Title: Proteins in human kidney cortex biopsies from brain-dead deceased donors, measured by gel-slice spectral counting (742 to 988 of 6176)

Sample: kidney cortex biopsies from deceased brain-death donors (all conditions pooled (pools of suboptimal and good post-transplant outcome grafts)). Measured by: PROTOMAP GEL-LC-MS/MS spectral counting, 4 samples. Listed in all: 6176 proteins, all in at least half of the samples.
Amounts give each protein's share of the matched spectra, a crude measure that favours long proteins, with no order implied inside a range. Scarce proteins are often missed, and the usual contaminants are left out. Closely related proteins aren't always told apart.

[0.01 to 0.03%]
• ABHD10, Palmitoyl-protein thioesterase ABHD10, mitochondrial
• ABHD14B, Putative protein-lysine deacylase ABHD14B
• ACAD10, Acyl-CoA dehydrogenase family member 10
• ACAD9, Complex I assembly factor ACAD9, mitochondrial
• ACOT13, Acyl-coenzyme A thioesterase 13
• ACSM3, Acyl-coenzyme A synthetase ACSM3, mitochondrial
• ACTB, Actin, cytoplasmic 1
• ACTR2, Actin-related protein 2
• ACTR3, Actin-related protein 3
• AGT, Angiotensinogen
• AK3, GTP:AMP phosphotransferase AK3, mitochondrial
• AKR1B1, Aldo-keto reductase family 1 member B1
• ALAD, Delta-aminolevulinic acid dehydratase
• ALDH5A1, Succinate-semialdehyde dehydrogenase, mitochondrial
• AP2A1, AP-2 complex subunit alpha-1
• APOA4, Apolipoprotein A-IV
• APOD, Apolipoprotein D
• APPL1, DCC-interacting protein 13-alpha
• APRT, Adenine phosphoribosyltransferase
• ARCN1, Coatomer subunit delta
• ARFGEF2, Brefeldin A-inhibited guanine nucleotide-exchange protein 2
• ARHGAP1, Rho GTPase-activating protein 1
• ARPC1A, Actin-related protein 2/3 complex subunit 1A
• ARPC1B, Actin-related protein 2/3 complex subunit 1B
• ARPC2, Actin-related protein 2/3 complex subunit 2
• ARPC4, Actin-related protein 2/3 complex subunit 4
• ASAH1, Acid ceramidase
• ATAD3A, ATPase family AAA domain-containing protein 3A
• ATP2B1, Plasma membrane calcium-transporting ATPase 1
• BDH1, D-beta-hydroxybutyrate dehydrogenase, mitochondrial
• BHMT2, S-methylmethionine--homocysteine S-methyltransferase BHMT2
• C7, Complement component C7
• CALM1, Calmodulin-1
• CASK, Peripheral plasma membrane protein CASK
• CCAR2, Cell cycle and apoptosis regulator protein 2
• CCDC22, Coiled-coil domain-containing protein 22
• CD2AP, CD2-associated protein
• CDC42BPB, Serine/threonine-protein kinase MRCK beta
• CISD1, CDGSH iron-sulfur domain-containing protein 1
• CKAP4, Cytoskeleton-associated protein 4
• CKAP5, Cytoskeleton-associated protein 5
• CLYBL, Citramalyl-CoA lyase, mitochondrial
• CMPK1, UMP-CMP kinase
• CNN1, Calponin-1
• COASY, Bifunctional coenzyme A synthase
• COBLL1, Cordon-bleu protein-like 1
• COL1A1, Collagen alpha-1(I) chain
• CORO1C, Coronin-1C
• CP, Ceruloplasmin
• CSDE1, Cold shock domain-containing protein E1
• CTSC, Dipeptidyl peptidase 1
• CYB5R1, NADH-cytochrome b5 reductase 1
• CYFIP1, Cytoplasmic FMR1-interacting protein 1
• DBNL, Drebrin-like protein
• DLG1, Disks large homolog 1
• DNPH1, 5-hydroxymethyl-dUMP N-hydrolase
• DPP3, Dipeptidyl peptidase 3
• DYNLL1, Dynein light chain 1, cytoplasmic
• DYSF, Dysferlin
• ECPAS, Proteasome adapter and scaffold protein ECM29
• EEF1D, Elongation factor 1-delta
• EFTUD2, 116 kDa U5 small nuclear ribonucleoprotein component
• EHD2, EH domain-containing protein 2
• EIF3B, Eukaryotic translation initiation factor 3 subunit B
• EIF3C, Eukaryotic translation initiation factor 3 subunit C
• EIF5A, Eukaryotic translation initiation factor 5A-1
• EMC1, ER membrane protein complex subunit 1
• EMILIN1, EMILIN-1
• EML4, Echinoderm microtubule-associated protein-like 4
• EPB41L2, Band 4.1-like protein 2
• ERLIN2, Erlin-2
• FAH, Fumarylacetoacetase
• FAM120A, Constitutive coactivator of PPAR-gamma-like protein 1
• FKBP4, Peptidyl-prolyl cis-trans isomerase FKBP4
• FLII, Protein flightless-1 homolog
• FLOT1, Flotillin-1
• G6PD, Glucose-6-phosphate 1-dehydrogenase
• GAA, Lysosomal alpha-glucosidase
• GALK1, Galactokinase
• GARS1, Glycine--tRNA ligase
• GART, Trifunctional purine biosynthetic protein adenosine-3
• GBE1, 1,4-alpha-glucan-branching enzyme
• GC, Vitamin D-binding protein
• GDA, Guanine deaminase
• GFM1, Elongation factor G, mitochondrial
• GFPT1, Glutamine--fructose-6-phosphate aminotransferase [isomerizing] 1
• GGACT, Gamma-glutamylaminecyclotransferase
• GK, Glycerol kinase
• GLB1, Beta-galactosidase
• GLG1, Golgi apparatus protein 1
• GLOD4, Glyoxalase domain-containing protein 4
• GLRX, Glutaredoxin-1
• GNPDA1, Glucosamine-6-phosphate deaminase 1
• GPX4, Phospholipid hydroperoxide glutathione peroxidase GPX4
• GSR, Glutathione reductase, mitochondrial
• GSS, Glutathione synthetase
• H2AZ1, Histone H2A.Z
• HAAO, 3-hydroxyanthranilate 3,4-dioxygenase
• HACD3, Very-long-chain (3R)-3-hydroxyacyl-CoA dehydratase 3
• HAGH, Hydroxyacylglutathione hydrolase, mitochondrial
• HAO2, 2-Hydroxyacid oxidase 2
• HEXB, Beta-hexosaminidase subunit beta
• HINT2, Adenosine 5'-monophosphoramidase HINT2
• HIP1R, Huntingtin-interacting protein 1-related protein
• HMGB2, High mobility group protein B2
• HMGCS2, Hydroxymethylglutaryl-CoA synthase, mitochondrial
• HNRNPF, Heterogeneous nuclear ribonucleoprotein F
• HPD, 4-hydroxyphenylpyruvate dioxygenase
• HSD11B2, 11-beta-hydroxysteroid dehydrogenase type 2
• HSD17B12, Very-long-chain 3-oxoacyl-CoA reductase
• HSPA12A, Heat shock 70 kDa protein 12A
• HSPA4L, Heat shock 70 kDa protein 4L
• HTT, Huntingtin
• IGHM, Immunoglobulin heavy constant mu
• ISOC2, Isochorismatase domain-containing protein 2
• ITIH2, Inter-alpha-trypsin inhibitor heavy chain H2
• KARS1, Lysine--tRNA ligase
• KIAA1217, Sickle tail protein homolog
• KPNB1, Importin subunit beta-1
• LGALS3, Galectin-3
• LIMA1, LIM domain and actin-binding protein 1
• LMNB1, Lamin-B1
• LPP, Lipoma-preferred partner
• LRPAP1, Alpha-2-macroglobulin receptor-associated protein
• LRRC47, Leucine-rich repeat-containing protein 47
• MAPK1, Mitogen-activated protein kinase 1
• MARS1, Methionine--tRNA ligase, cytoplasmic
• MAT2A, S-adenosylmethionine synthase isoform type-2
• MGST1, Microsomal glutathione S-transferase 1
• MPST, 3-mercaptopyruvate sulfurtransferase
• MT-ND4, NADH-ubiquinone oxidoreductase chain 4
• MT-ND5, NADH-ubiquinone oxidoreductase chain 5
• MTX2, Metaxin-2
• MYO1D, Unconventional myosin-Id
• NAGLU, Alpha-N-acetylglucosaminidase
• NAPRT, Nicotinate phosphoribosyltransferase
• NARS1, Asparagine--tRNA ligase, cytoplasmic
• NDUFA13, NADH dehydrogenase [ubiquinone] 1 alpha subcomplex subunit 13
• NDUFA4, Cytochrome c oxidase subunit NDUFA4
• NDUFA6, NADH dehydrogenase [ubiquinone] 1 alpha subcomplex subunit 6
• NDUFA7, NADH dehydrogenase [ubiquinone] 1 alpha subcomplex subunit 7
• NDUFB10, NADH dehydrogenase [ubiquinone] 1 beta subcomplex subunit 10
• NDUFB6, NADH dehydrogenase [ubiquinone] 1 beta subcomplex subunit 6
• NDUFB7, NADH dehydrogenase [ubiquinone] 1 beta subcomplex subunit 7
• NDUFB9, NADH dehydrogenase [ubiquinone] 1 beta subcomplex subunit 9
• NDUFV2, NADH dehydrogenase [ubiquinone] flavoprotein 2, mitochondrial
• NIBAN2, Protein Niban 2
• NID2, Nidogen-2
• NIPSNAP2, Protein NipSnap homolog 2
• NME3, Nucleoside diphosphate kinase 3
• NUCB1, Nucleobindin-1
• NUP210, Nuclear pore membrane glycoprotein 210
• OAT, Ornithine aminotransferase, mitochondrial
• OGN, Mimecan
• OSBP, Oxysterol-binding protein 1
• PACSIN2, Protein kinase C and casein kinase substrate in neurons protein 2
• PAFAH1B1, Platelet-activating factor acetylhydrolase IB subunit beta
• PAH, Phenylalanine-4-hydroxylase
• PCBD1, Pterin-4-alpha-carbinolamine dehydratase
• PDLIM2, PDZ and LIM domain protein 2
• PDXK, Pyridoxal kinase
• PGLS, 6-phosphogluconolactonase
• PGM2, Phosphopentomutase
• PGRMC1, Membrane-associated progesterone receptor component 1
• PI4KA, Phosphatidylinositol 4-kinase alpha
• PIPOX, Peroxisomal sarcosine oxidase
• PITRM1, Presequence protease, mitochondrial
• PKP4, Plakophilin-4
• PLEKHA7, Pleckstrin homology domain-containing family A member 7
• PLVAP, Plasmalemma vesicle-associated protein
• PLXNB2, Plexin-B2
• PNPO, Pyridoxine-5'-phosphate oxidase
• PNPT1, Polyribonucleotide nucleotidyltransferase 1, mitochondrial
• PRKCSH, Glucosidase 2 subunit beta
• PSAP, Prosaposin
• PSAT1, Phosphoserine aminotransferase
• PSMA1, Proteasome subunit alpha type-1
• PSMA3, Proteasome subunit alpha type-3
• PSMA6, Proteasome subunit alpha type-6
• PSMC5, 26S proteasome regulatory subunit 8
• PSMC6, 26S proteasome regulatory subunit 10B
• PSME1, Proteasome activator complex subunit 1
• PTER, N-acetyltaurine hydrolase
• RAB11B, Ras-related protein Rab-11B
• RAB14, Ras-related protein Rab-14
• RAB2A, Ras-related protein Rab-2A
• RACK1, Small ribosomal subunit protein RACK1
• RHOA, Transforming protein RhoA
• RNH1, Ribonuclease inhibitor
• RPL10, Large ribosomal subunit protein uL16
• RPL10A, Large ribosomal subunit protein uL1
• RPL12, Large ribosomal subunit protein uL11
• RPL13, Large ribosomal subunit protein eL13
• RPL14, Large ribosomal subunit protein eL14
• RPL15, Large ribosomal subunit protein eL15
• RPL19, Large ribosomal subunit protein eL19
• RPL28, Large ribosomal subunit protein eL28
• RPL7A, Large ribosomal subunit protein eL8
• RPS10, Small ribosomal subunit protein eS10
• RPS13, Small ribosomal subunit protein uS15
• RPS15A, Small ribosomal subunit protein uS8
• RPS19, Small ribosomal subunit protein eS19
• RPS5, Small ribosomal subunit protein uS7
• RPS8, Small ribosomal subunit protein eS8
• RPSA, Small ribosomal subunit protein uS2
• RTCB, RNA-splicing ligase RtcB homolog
• S100A11, Protein S100-A11
• SEC22B, Vesicle-trafficking protein SEC22b
• SEC24C, Protein transport protein Sec24C
• SERPINB1, Leukocyte elastase inhibitor
• SERPING1, Plasma protease C1 inhibitor
• SF3A1, Splicing factor 3A subunit 1
• SF3B1, Splicing factor 3B subunit 1
• SIAE, Sialate O-acetylesterase
• SLC22A12, Solute carrier family 22 member 12
• SLC37A4, Glucose-6-phosphate exchanger SLC37A4
• SLC3A1, Amino acid transporter heavy chain SLC3A1
• SLC44A2, Choline transporter-like protein 2
• SLC5A10, Sodium/mannose cotransporter SLC5A10
• SLK, STE20-like serine/threonine-protein kinase
• SORBS1, Sorbin and SH3 domain-containing protein 1
• SQOR, Sulfide:quinone oxidoreductase, mitochondrial
• SSB, Lupus La protein
• STAT1, Signal transducer and activator of transcription 1-alpha/beta
• STOM, Stomatin
• STOML2, Stomatin-like protein 2, mitochondrial
• SULT1C2, Sulfotransferase 1C2
• SUOX, Sulfite oxidase, mitochondrial
• SYNCRIP, Heterogeneous nuclear ribonucleoprotein Q
• TARS1, Threonine--tRNA ligase 1, cytoplasmic
• TECR, Very-long-chain enoyl-CoA reductase
• TMED10, Transmembrane emp24 domain-containing protein 10
• TMPO, Lamina-associated polypeptide 2, isoforms beta/gamma
• TOMM70, Mitochondrial import receptor subunit TOM70
• TPM1, Tropomyosin alpha-1 chain
• TPMT, Thiopurine S-methyltransferase
• TUBA4A, Tubulin alpha-4A chain
• UCHL1, Ubiquitin carboxyl-terminal hydrolase isozyme L1
• UFL1, E3 UFM1-protein ligase 1
• UGDH, UDP-glucose 6-dehydrogenase
• UQCRB, Cytochrome b-c1 complex subunit 7
• UQCRQ, Cytochrome b-c1 complex subunit 8
• USO1, General vesicular transport factor p115
• VAPA, Vesicle-associated membrane protein-associated protein A
• VAT1, Synaptic vesicle membrane protein VAT-1 homolog
• XPNPEP2, Xaa-Pro aminopeptidase 2
• XPO1, Exportin-1